Title: Pseudomonas putida lpxA – Acyl-[acyl-carrier-protein]--UDP-N-acetylglucosamine O-acyltransferase [Q88MG8]

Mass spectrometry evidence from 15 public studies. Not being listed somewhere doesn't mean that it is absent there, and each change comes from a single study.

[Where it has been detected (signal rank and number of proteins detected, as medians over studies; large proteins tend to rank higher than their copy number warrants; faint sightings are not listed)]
  cultured cells: #870 of 2000 (15 studies, middle half 740 to 920)

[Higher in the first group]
  Pseudomonas putida KT2440 engineered strain 2595 | 24 h vs 8 h in deepwell plates | 1.7-fold (n=3)

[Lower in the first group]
  Pseudomonas putida KT2440 wild-type cells carrying plasmid pTE518 | 2 g/L isoprenol vs glucose | 1.9-fold (n=2)
  Pseudomonas putida KT2440 CRISPRi strains engineered for isoprenol production | CRISPRi PP_0368+PP_0812+PP_0814 vs control strain | 2-fold (n=3)